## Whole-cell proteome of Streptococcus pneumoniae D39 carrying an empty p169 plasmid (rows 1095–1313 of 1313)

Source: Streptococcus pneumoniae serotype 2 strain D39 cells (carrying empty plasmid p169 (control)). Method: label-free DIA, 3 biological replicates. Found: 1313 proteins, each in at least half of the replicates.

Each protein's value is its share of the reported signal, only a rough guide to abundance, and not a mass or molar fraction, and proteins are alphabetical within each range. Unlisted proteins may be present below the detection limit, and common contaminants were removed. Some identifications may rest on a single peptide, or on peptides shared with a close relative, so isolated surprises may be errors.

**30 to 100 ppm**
• pmrA, Multi-drug resistance efflux pump
• SPD_0465, ABC transporter, permease protein, putative
• SPD_0481, Ribosomal protein L7A family protein
• SPD_1109, Endonuclease, putative
• SPD_1128, Polysaccharide biosynthesis protein, putative
• SPD_1769, Membrane protein, putative
• SPD_1829, Transcriptional regulator, GntR family protein
• SPD_2052, Peptidase M16 C-terminal domain-containing protein

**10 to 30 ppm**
• acpS, Holo-[acyl-carrier-protein] synthase
• alr, Alanine racemase
• amy, Alpha-amylase
• bglA-2, 6-phospho-beta-glucosidase
• blpS, BlpS protein
• cbpE, Choline binding protein E
• cbpF, Choline binding protein F
• cpfC, Coproporphyrin III ferrochelatase
• cps2J, Cps2J
• cysE, Serine acetyltransferase
• dltB, Protein DltB
• dtd, D-aminoacyl-tRNA deacylase
• fibA, Serine/alanine-adding enzyme MurM
• folC, Folylpolyglutamate synthase
• fucA, L-fuculose phosphate aldolase
• fucI, L-fucose isomerase
• galT-2, Galactose-1-phosphate uridylyltransferase
• glgA, Glycogen synthase
• glpK, Glycerol kinase
• hk06, Sensor histidine protein kinase HK06
• lacF-2, PTS system, lactose-specific IIA component
• lacT, Transcription antiterminator LacT
• metAA, Homoserine O-acetyltransferase
• mraY, Phospho-N-acetylmuramoyl-pentapeptide-transferase
• nnrD, ADP-dependent (S)-NAD(P)H-hydrate dehydratase
• pgsA, CDP-diacylglycerol--glycerol-3-phosphate 3-phosphatidyltransferase
• plsY, Glycerol-3-phosphate acyltransferase
• pnpS, Sensor histidine kinase PnpS
• potD, Spermidine/putrescine ABC transporter, spermidine/putrescine-binding protein
• pvaA, Pneumococcal vaccine antigen A
• recF, DNA replication and repair protein RecF
• recU, Holliday junction resolvase RecU
• recX, Regulatory protein RecX
• ribB, Riboflavin biosynthesis protein RibBA
• rimI, Ribosomal-protein-alanine acetyltransferase
• rnpA, Ribonuclease P protein component
• rrmA, rRNA (Guanine-N1-)-methyltransferase
• scrB, Invertase
• SPD_0072, Glyoxalase family protein
• SPD_0080, Cell wall surface anchor family protein
• SPD_0095, DUF1700 domain-containing protein
• SPD_0108, Amino acid ABC transporter, ATP-binding protein, putative
• SPD_0140, ABC transporter, ATP-binding protein
• SPD_0155, Membrane protein, putative
• SPD_0159, Membrane protein putative
• SPD_0163, HTH LytTR-type domain-containing protein
• SPD_0174, Membrnae protein, putative
• SPD_0350, Uncharacterized protein
• SPD_0370, CvpA family protein
• SPD_0438, PAP2 family protein
• SPD_0443, Na/Pi-cotransporter II-related protein
• SPD_0489, Aldose 1-epimerase
• SPD_0505, Acetyltransferase, GNAT family protein
• SPD_0507, Endonuclease/exonuclease/phosphatase domain-containing protein
• SPD_0530, Amino acid ABC transporter, amino acid-binding protein
• SPD_0540, Amino acid ABC transporter, amino acid-binding protein, putative
• SPD_0556, Membrane protein, putative
• SPD_0567, rRNA methylase, putative
• SPD_0572, Thioredoxin family protein
• SPD_0575, Sensor histidine kinase, putative
• SPD_0610, Uncharacterized protein
• SPD_0622, Aminopyrimidine aminohydrolase
• SPD_0637, Glyoxalase family protein
• SPD_0647, Transcriptional regulator, TetR family protein
• SPD_0695, Oxidoreductase, short chain dehydrogenase/reductase family protein
• SPD_0742, Sugar ABC transporter, permease protein, putative
• SPD_0761, Thiamine biosynthesis protein ThiI
• SPD_0829, DUF1706 domain-containing protein
• SPD_0837, UPF0346 protein SPD_0837
• SPD_0839, Acetyltransferase, GNAT family protein
• SPD_0930, Transcriptional regulator, putative
• SPD_0931, UDP-N-acetylglucosamine kinase
• SPD_0948, ATP-grasp domain-containing protein
• SPD_0999, Transcriptional regulator MutR, putative
• SPD_1010, Glycogen synthase
• SPD_1075, Transporter, FNT family protein, putative
• SPD_1082, Antitoxin
• SPD_1095, N-acetyltransferase domain-containing protein
• SPD_1097, CAAX amino terminal protease family protein
• SPD_1119, 3-isopropylmalate dehydrogenase
• SPD_1122, DNA processing protein DprA, putative
• SPD_1137, ABC transporter, ATP-binding protein
• SPD_1144, 50S ribosomal protein L19
• SPD_1151, Chorismate mutase
• SPD_1191, ABC transporter, ATP-binding/permease protein
• SPD_1192, ABC transporter, ATP-binding/permease protein
• SPD_1262, Transcriptional regulator, AraC family protein
• SPD_1277, Beta-lactamase-related domain-containing protein
• SPD_1303, UPF0291 protein SPD_1303
• SPD_1348, Acetyltransferase, GNAT family protein
• SPD_1366, General stress protein 13, putative
• SPD_1374, Cell wall elongation regulator TseB-like domain-containing protein
• SPD_1384, Cation efflux family protein
• SPD_1419, N-acetyltransferase domain-containing protein
• SPD_1426, Membrane protein, putative
• SPD_1431, Glycosyl transferase, group 2 family protein
• SPD_1433, FAD dependent oxidoreductase
• SPD_1482, MutT/nudix family protein
• SPD_1496, PTS system, IIBC components
• SPD_1506, Acetyl xylan esterase, putative
• SPD_1522, Replicative helicase loading/DNA remodeling protein DnaB N-terminal winged helix domain-containing protein
• SPD_1526, Membrane protein, putative
• SPD_1530, Membrane protein, putative
• SPD_1551, Antitoxin
• SPD_1558, CRM domain-containing protein
• SPD_1565, Transcriptional regulator, putative
• SPD_1577, HicB-like antitoxin of toxin-antitoxin system domain-containing protein
• SPD_1608, ABC transporter ATP-binding protein
• SPD_1609, ABC transporter, substrate-binding protein
• SPD_1610, DUF1868 domain-containing protein
• SPD_1632, Thioesterase domain-containing protein
• SPD_1644, SnoaL-like domain-containing protein
• SPD_1718, HTH LytTR-type domain-containing protein
• SPD_1745, Transcriptional regulator PlcR, putative
• SPD_1755, ABC transporter, ATP-binding protein
• SPD_1784, ABC transporter, ATP-binding protein
• SPD_1822, Ribosomal large subunit pseudouridine synthase, RluD subfamily protein
• SPD_1832, PTS system, IIB component
• SPD_1833, PTS system, IIA component
• SPD_1895, Cytidine/deoxycytidylate deaminase family protein
• SPD_1920, Peptidase, S54 (Rhomboid) family protein
• SPD_1943, Excreted peptide
• SPD_1944, CAAX amino terminal protease family protein
• SPD_1948, Uncharacterized protein
• SPD_1954, MIP18 family-like domain-containing protein
• SPD_1958, Transketolase N-terminal subunit
• SPD_1959, PTS system, IIC component, putative
• SPD_1969, Glycosyl hydrolase-related protein
• SPD_1970, ROK family protein
• SPD_1973, Alpha-1,2-mannosidase, putative
• SPD_1979, Peptidase, M20/M25/M40 family protein
• SPD_1985, Alcohol dehydrogenase, iron-containing
• SPD_1991, PTS system, IIB component
• SPD_2058, ABC transporter, permease protein, putative
• spuA, Pullulanase A
• talC, Transaldolase
• tmcAL, tRNA(Met) cytidine acetate ligase
• treR, Trehalose operon repressor
• vex1, ABC transporter, transmembrane protein Vexp1
• ylmE, YlmE protein
• ylmH, YlmH protein

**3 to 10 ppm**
• licT, Transcription antiterminator Lict
• mrnC, Mini-ribonuclease 3
• msrAB2, Peptide methionine sulfoxide reductase msrA/msrB 2
• mtlA, PTS system, mannitol-specific IIBC components
• mtlA2, PTS system, mannitol-specific enzyme IIA
• ogt, Methylated-DNA--protein-cysteine methyltransferase
• purC, Phosphoribosylaminoimidazole-succinocarboxamide synthase
• recO, DNA repair protein RecO
• ribD, Riboflavin biosynthesis protein RibD
• ribE, Riboflavin synthase, alpha subunit
• SPD_0061, Phosphoribosylaminoimidazole carboxylase ATPase subunit
• SPD_0104, LysM domain protein
• SPD_0185, Cardiolipin synthetase
• SPD_0229, Glycyl-radical enzyme activating protein family protein
• SPD_0233, PTS system, IIB component
• SPD_0239, Acetyltransferase, GNAT family protein
• SPD_0242, Prolyl-tRNA synthetase
• SPD_0280, Transcriptional regulator, putative
• SPD_0281, PTS system, IIA component
• SPD_0283, Permease IIC component
• SPD_0291, Ribose 5-phosphate isomerase, putative
• SPD_0446, Membrane protein, putative
• SPD_0597, ABC transporter, ATP-binding protein
• SPD_0644, MutT/nudix family protein
• SPD_0662, Endonuclease/exonuclease/phosphatase family protein
• SPD_0880, Glycerophosphoryl diester phosphodiesterase family protein
• SPD_0908, Sua5/YciO/YrdC/YwlC family protein
• SPD_0922, Uncharacterized protein
• SPD_1117, MmcQ family protein
• SPD_1260, Methyltransferase
• SPD_1352, Aminotransferase, class II
• SPD_1445, Sensor histidine kinase
• SPD_1467, Uncharacterized protein
• SPD_1550, Addiction module toxin, Txe/YoeB family protein
• SPD_1564, Putative aromatic acid exporter C-terminal domain-containing protein
• SPD_1585, ABC transporter, sugar-binding protein
• SPD_1637, Transcriptional regulator, MerR family protein
• SPD_1720, Lin0147
• SPD_1749, Bacteriocin formation protein, putative
• SPD_1785, Immunity protein, putative
• SPD_1799, Sensor histidine kinase, putative
• SPD_1830, Glycosyl hydrolase, family protein 1
• SPD_1848, Uncharacterized protein
• SPD_1876, MATE efflux family protein
• SPD_1961, Transcriptional regulator, BglG family protein
• SPD_1989, PTS system, IID component
• SPD_1992, PTS system, IIA component
• SPD_2053, Uncharacterized protein
• SPD_2060, Transcriptional regulator, TetR family protein
• tadA, tRNA-specific adenosine deaminase
• tilS, tRNA(Ile)-lysidine synthase
• trpD, Anthranilate phosphoribosyltransferase
• whiA, Probable cell division protein WhiA
• xerS, Tyrosine recombinase XerS

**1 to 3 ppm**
• aga, Alpha-galactosidase AgaN
• gtfA, Sucrose phosphorylase
• nadC, Nicotinate-nucleotide pyrophosphorylase
• rafE, Sugar ABC transporter, sugar-binding protein
• scpA, Segregation and condensation protein A
• SPD_0157, Sensor histidine kinase, putative
• SPD_0255, Addiction module antitoxin, RelB/DinJ family protein, putative
• SPD_0257, Uncharacterized protein
• SPD_0451, Type I restriction-modification system, S subunit, putative
• SPD_0569, Sodium/hydrogen exchanger family protein
• SPD_0698, PEP-utilising enzyme C-terminal domain-containing protein
• SPD_0731, DNA topology modulation protein FlaR, putative
• SPD_0775, TBC1 domain family member 8B
• SPD_0925, Hydrolase, putative
• SPD_1587, Transcriptional activator, putative

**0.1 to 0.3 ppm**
• SPD_0182, UPF0473 protein SPD_0182